**Proteins near SUTU-7 in whole Caenorhabditis elegans: TurboID labelling compared with an ER-membrane TurboID control**

SUTU-7, the worm homolog of the ST7 protein, sits in the endoplasmic reticulum membrane with macoilin (MACO-1). Here the endogenous sutu-7 gene was tagged with the biotin ligase TurboID, so proteins close to SUTU-7 in living L4 and young adult worms become biotinylated and can be captured on streptavidin. The comparison is against worms expressing TurboID fused to SEC-61.B, a general ER membrane protein driven from the same promoters, which removes proteins labelled just by being in the ER. The host strain carries His tags on four naturally biotinylated carboxylases, so these can be removed on nickel resin before the streptavidin capture.

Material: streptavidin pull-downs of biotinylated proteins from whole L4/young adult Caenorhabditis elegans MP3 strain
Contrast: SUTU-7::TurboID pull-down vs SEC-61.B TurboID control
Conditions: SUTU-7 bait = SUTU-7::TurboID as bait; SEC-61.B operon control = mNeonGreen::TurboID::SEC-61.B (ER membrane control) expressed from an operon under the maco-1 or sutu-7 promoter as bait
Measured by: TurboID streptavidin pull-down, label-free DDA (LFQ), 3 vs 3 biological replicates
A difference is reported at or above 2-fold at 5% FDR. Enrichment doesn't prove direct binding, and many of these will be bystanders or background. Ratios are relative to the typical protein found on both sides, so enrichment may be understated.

Of 2070 proteins compared, 192 were enriched.

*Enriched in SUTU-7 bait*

| symbol | description | factor |
| --- | --- | --- |
| F11A10.5 | Protein ST7 homolog | 1200× |
| ntl-2 | NOT2_3_5 domain-containing protein | 34× |
| shl-1 | BTB domain-containing protein | 22× |
| maco-1 | Macoilin | 18× |
| eppl-1 | Ethanolamine-phosphate phospho-lyase homolog 1 | 16× |
| pes-23 | MFS domain-containing protein | 13× |
| C35D10.1 | ER membrane protein complex subunit 7 homolog | 12× |
| jbts-14 | Transmembrane protein 237 homolog | 10× |
| fat-3 | Delta(6)-fatty-acid desaturase fat-3 | 9.2× |
| mrp-1 | ABC-type glutathione-S-conjugate transporter | 8.7× |
| CELE_Y79H2A.2 | MARVEL domain-containing protein | 7.2× |
| kcc-3 | Potassium/chloride cotransporter 3 | 6.6× |
| alh-11 | Aldedh domain-containing protein | 6.5× |
| C23H3.2 | DUF3810 domain-containing protein | 6.5× |
| unc-105 | Degenerin-like protein unc-105 | 6.4× |
| mrp-2 | ABC-type glutathione-S-conjugate transporter | 6.2× |
| rpn-8 | MPN domain-containing protein | 6.2× |
| let-711 | CCR4-NOT transcription complex subunit let-711 | 6.1× |
| pept-2 | Peptide transporter family 2 | 6× |
| stt-3 | Dolichyl-diphosphooligosaccharide--protein glycosyltransferase subunit stt-3 | 5.9× |
| CELE_W03G11.2 | Uncharacterized protein | 5.9× |
| trpa-1 | Transient receptor potential cation channel subfamily A member 1 homolog | 5.8× |
| ZK858.5 | TM2 domain-containing protein ZK858.5 | 5.5× |
| deg-3 | Acetylcholine receptor subunit alpha-type deg-3 | 5.5× |
| CELE_Y48G8AL.13 | TLC domain-containing protein | 5.2× |
| F53B1.2 | Sphingomyelin synthase-related 1 | 5.2× |
| unc-47 | Vesicular GABA transporter | 5× |
| cca-1 | Voltage-dependent T-type calcium channel subunit alpha | 5× |
| cdk-12 | Cyclin-dependent kinase 12 | 4.9× |
| dgk-2 | Diacylglycerol kinase | 4.7× |
| tat-2 | Phospholipid-transporting ATPase | 4.7× |
| C30F12.5 | AbLIM_anchor domain-containing protein | 4.7× |
| daf-36 | Cholesterol 7-desaturase | 4.6× |
| acs-22 | Fatty Acid CoA Synthetase family | 4.6× |
| CELE_F39B2.8 | G_PROTEIN_RECEP_F3_4 domain-containing protein | 4.5× |
| inx-13 | Innexin | 4.4× |
| jph-1 | JunctoPHilin | 4.2× |
| egl-19 | Voltage-dependent L-type calcium channel subunit alpha | 4.1× |
| eat-4 | Probable vesicular glutamate transporter eat-4 | 4.1× |
| nova-1 | KH domain-containing protein | 4.1× |
| dhs-3 | Protein dhs-3 | 4× |
| ntl-3 | NOT2_3_5 domain-containing protein | 4× |
| inx-12 | Innexin-12 | 3.9× |
| cyp-34a8 | CYtochrome P450 family | 3.9× |
| abt-2 | ABC Transporter family | 3.8× |
| acy-1 | Adenylyl CYclase | 3.8× |
| dnj-8 | DnaJ homolog subfamily C member 16 | 3.8× |
| spp-5 | Saposin B-type domain-containing protein | 3.7× |
| CELE_Y67D8C.9 | Aminopeptidase | 3.7× |
| ule-4 | UPF0375 protein ule-4 | 3.7× |
| cdgs-1 | Phosphatidate cytidylyltransferase | 3.6× |
| cyp-37a1 | CYtochrome P450 family | 3.6× |
| ZK686.3 | Probable dolichyl-diphosphooligosaccharide--protein glycosyltransferase subunit 3 | 3.6× |
| scp-1 | Sterol regulatory element-binding protein cleavage-activating protein | 3.6× |
| CELE_T21C9.6 | Phosphoenolpyruvate synthase | 3.6× |
| CELE_Y32F6A.4 | Aa_trans domain-containing protein | 3.6× |
| C48B4.6 | Uncharacterized protein C48B4.6 | 3.5× |
| F54D1.6 | Uncharacterized protein F54D1.6 | 3.5× |
| C17H12.10 | Ion_trans_2 domain-containing protein | 3.4× |
| prp-40 | WW domain-containing protein ZK1098.1 | 3.4× |
| rab-3 | Ras-related protein Rab-3 | 3.4× |
| C36B7.6 | Cleft lip and palate transmembrane protein 1 homolog | 3.4× |
| frm-4 | FERM domain-containing protein | 3.3× |
| ostb-1 | Dolichyl-diphosphooligosaccharide--protein glycosyltransferase 48 kDa subunit | 3.3× |
| toc-1 | Similar to Transporter Of divalent Cations | 3.3× |
| pde-4 | Probable 3',5'-cyclic-AMP phosphodiesterase pde-4 | 3.3× |
| hpo-3 | GlycosylPhosphatidylinositol Anchor Attachment 1 homolog | 3.3× |
| abt-4 | ABC Transporter family | 3.3× |
| rfth-1 | Man(5)GlcNAc(2)-PP-dolichol translocation protein RFT1 | 3.2× |
| oig-6 | Ig-like domain-containing protein | 3.2× |
| rab-33 | Ras-related protein Rab-33 | 3.2× |
| dgn-1 | Alpha-dystroglycan | 3.2× |
| ncx-3 | Na/Ca eXchangers | 3.2× |
| best-20 | Bestrophin homolog | 3.1× |
| kqt-1 | Potassium channel, KvQLT family | 3× |
| unc-24 | PHB domain-containing protein | 3× |
| rps-28 | Small ribosomal subunit protein eS28 | 3× |
| CELE_F55B11.2 | DUF19 domain-containing protein | 3× |
| ida-1 | Receptor-type tyrosine-protein phosphatase-like ida-1 | 3× |
| Y45F10C.4 | UPF0375 protein Y45F10C.4 | 3× |
| mct-2 | MFS domain-containing protein | 2.9× |
| let-23 | Receptor tyrosine-protein kinase let-23 | 2.9× |
| pept-1 | Peptide transporter family 1 | 2.9× |
| nrfl-1 | Na(+)/H(+) exchange regulatory cofactor-like protein nrfl-1 | 2.9× |
| ncx-1 | Na/Ca eXchangers | 2.8× |
| lev-11 | Tropomyosin isoforms a/b/d/f | 2.8× |
| CELE_T12G3.4 | Adipocyte plasma membrane-associated protein | 2.8× |
| emc-2 | ER membrane protein complex subunit 2 | 2.8× |
| cee-1 | Conserved Edge Expressed protein | 2.8× |
| faah-3 | Amidase domain-containing protein | 2.7× |
| C35C5.10 | Transmembrane protein 164 | 2.7× |
| pgp-4 | p-GlycoProtein related | 2.7× |
| C14F11.4 | AIP3 domain-containing protein | 2.7× |
| snt-1 | Synaptotagmin-1 | 2.7× |
| ribo-1 | Dolichyl-diphosphooligosaccharide--protein glycosyltransferase subunit 1 | 2.7× |
| C11H1.3 | RING-type domain-containing protein | 2.7× |
| T19C3.4 | Uncharacterized protein T19C3.4 | 2.6× |
| rpl-32 | 60S ribosomal protein L32 | 2.6× |
| hsp-70 | Heat Shock Protein | 2.6× |
| hsp-1 | Heat shock protein hsp-1 | 2.6× |
| itr-1 | Inositol 1,4,5-trisphosphate receptor itr-1 | 2.6× |
| CELE_T28D6.5 | CUB domain-containing protein | 2.6× |
| pmr-1 | Calcium-transporting ATPase | 2.6× |
| lnp-1 | Endoplasmic reticulum junction formation protein lunapark-1 | 2.6× |
| dhs-22 | DeHydrogenases, Short chain | 2.5× |
| CELE_K11G12.6 | Lipase maturation factor | 2.5× |
| clh-1 | Chloride channel protein | 2.5× |
| CELE_H20J04.1 | WSN domain-containing protein | 2.5× |
| CELE_ZK688.11 | Transmembrane protein | 2.5× |
| CELE_F55C10.5 | Protein phosphatase 1 regulatory subunit 14B | 2.5× |
| sft-4 | Surfeit locus protein 4 homolog | 2.5× |
| cdr-2 | CaDmium Responsive | 2.4× |
| glt-4 | Putative sodium-dependent excitatory amino acid transporter glt-4 | 2.4× |
| fat-5 | Delta(9)-fatty-acid desaturase fat-5 | 2.4× |
| CELE_F40A3.2 | EGF-like domain-containing protein | 2.4× |
| alh-4 | Aldehyde dehydrogenase | 2.4× |
| sec-12 | WD_REPEATS_REGION domain-containing protein | 2.4× |
| aat-3 | Amino Acid Transporter | 2.4× |
| C15H9.9 | Protein sleepless | 2.3× |
| ndk-1 | Nucleoside diphosphate kinase | 2.3× |
| CELE_K09G1.1 | MARVEL domain-containing protein | 2.3× |
| ifo-1 | Intermediate Filament Organize | 2.3× |
| CELE_F29B9.8 | Serpentine Receptor, class T | 2.2× |
| CELE_R148.3 | DUF4476 domain-containing protein | 2.2× |
| pod-2 | Acetyl-CoA carboxylase | 2.2× |
| CELE_Y9C12A.1 | Tumor protein p53-inducible protein 11 | 2.2× |
| haf-9 | ABC transmembrane type-1 domain-containing protein | 2.2× |
| CELE_ZK899.2 | Acyltransferase 3 domain-containing protein | 2.2× |
| C27A7.6 | MFS domain-containing protein | 2.2× |
| pdi-3 | Protein disulfide-isomerase | 2.2× |
| slo-2 | Ion_trans_2 domain-containing protein | 2.2× |
| ept-1 | EthanolaminePhosphoTransferase 1 homolog | 2.2× |
| letm-1 | LETM1 (Leucine zipper, EF-hand, TransMembrane mitochondrial protein) homolog | 2.2× |
| des-2 | Acetylcholine receptor subunit alpha-type des-2 | 2.1× |
| CELE_Y53H1B.2 | Slit-like 3 protein | 2.1× |
| tmem-131 | Transmembrane protein 131 homolog | 2.1× |
| mboa-6 | Lysophospholipid acyltransferase 5 | 2.1× |
| emr-1 | Emerin homolog 1 | 2.1× |
| lec-12 | Galectin | 2.1× |
| vem-1 | Protein vem-1 | 2.1× |
| unc-93 | Putative potassium channel regulatory protein unc-93 | 2.1× |
| gale-1 | UDP-glucose 4-epimerase | 2.1× |
| dpy-11 | Thioredoxin domain-containing protein | 2.1× |
| kcc-2 | K+/Cl-Cotransporter | 2.1× |
| CELE_W06A7.2 | Uncharacterized protein | 2× |
| ent-1 | Equilibrative Nucleoside Transporter | 2× |
| CELE_ZC373.2 | Secreted protein | 2× |
| F44B9.5 | Lipid droplet-regulating VLDL assembly factor AUP1 homolog | 2× |
| cox-6A | Cytochrome c oxidase subunit 6A, mitochondrial | 2× |
| aat-6 | Amino acid transporter protein 6 | 2× |
| CELE_Y7A5A.1 | Delta(24)-sterol reductase | 2× |

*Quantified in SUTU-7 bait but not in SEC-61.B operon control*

| gene | protein name | replicates detected |
| --- | --- | --- |
| srb-16 | Serpentine receptor class beta-16 | 3/3 |
| CELE_T24E12.5 | Regulator of Cold-induced Diapause | 3/3 |
| CELE_E04F6.4 | PLD phosphodiesterase domain-containing protein | 3/3 |
| sup-18 | Iodotyrosine dehalogenase 1 homolog | 3/3 |
| dop-3 | Dopamine receptor 3 | 3/3 |
| B0228.6 | Uncharacterized protein B0228.6 | 3/3 |
| ocrl-1 | Rho-GAP domain-containing protein | 3/3 |
| acr-17 | AcetylCholine Receptor | 3/3 |
| ser-3 | G_PROTEIN_RECEP_F1_2 domain-containing protein | 3/3 |
| CELE_T24C12.1 | Tetraspanin family protein | 3/3 |
| C44C10.9 | CX domain-containing protein | 3/3 |
| npp-21 | Nuclear Pore complex Protein | 3/3 |
| dec-7 | Defecation cycle abnormal dec-7 | 3/3 |
| tax-4 | Cyclic nucleotide-gated channel | 3/3 |
| best-19 | Bestrophin homolog | 3/3 |
| ptr-4 | SSD domain-containing protein | 3/3 |
| seb-3 | SEcretin/class B GPCR | 3/3 |
| snt-5 | SyNapTotagmin | 3/3 |
| acy-4 | Adenylate cyclase | 3/3 |
| rnf-121 | E3 ubiquitin ligase rnf-121 | 3/3 |
| tbb-1 | Tubulin beta chain | 3/3 |
| unc-49 | Ionotropic GABA receptor subunit UNC-49B.3 | 3/3 |
| F42A8.1 | Uncharacterized protein F42A8.1 | 3/3 |
| asic-1 | Degenerin-like protein asic-1 | 3/3 |
| btb-22 | BTB domain-containing protein | 3/3 |
| CELE_F21F3.6 | DUF4149 domain-containing protein | 3/3 |
| fmo-4 | Dimethylaniline monooxygenase | 3/3 |
| seb-2 | G-protein coupled receptor seb-2 | 3/3 |
| CELE_W03C9.6 | MFS domain-containing protein | 3/3 |
| CELE_ZK822.5 | Sodium-dependent multivitamin transporter | 3/3 |
| CELE_F23F1.6 | AA_permease_C domain-containing protein | 3/3 |
| trpa-2 | TRPA cation channel homolog | 3/3 |
| cdr-6 | CaDmium Responsive | 3/3 |
| ugtp-1 | UDP-galactose translocator 1 | 3/3 |
| acdh-12 | Acyl CoA DeHydrogenase | 3/3 |
| mrp-6 | Multidrug resistance-associated protein lethal(2)03659 | 3/3 |
| nmrk-1 | Molybdopterin synthase catalytic subunit | 3/3 |
| CELE_R02F11.3 | ZT_dimer domain-containing protein | 3/3 |
| ddp-1 | Mitochondrial import inner membrane translocase subunit Tim8 | 3/3 |
| dmsr-8 | G_PROTEIN_RECEP_F1_2 domain-containing protein | 3/3 |
| mfsd-6 | MFS_1_like domain-containing protein | 3/3 |

The ST7 homolog at the top is the SUTU-7 bait itself, and macoilin (MACO-1) is strongly enriched, as expected for partners in one complex. Other enriched proteins include CCR4-NOT subunits (the NOT2/3/5-domain protein ntl-2 and let-711) and many multi-pass membrane proteins such as channels, receptors and transporters, among them the vesicular GABA transporter unc-47 and the acetylcholine receptor subunit deg-3. Proximity labelling marks neighbours, not only direct binders.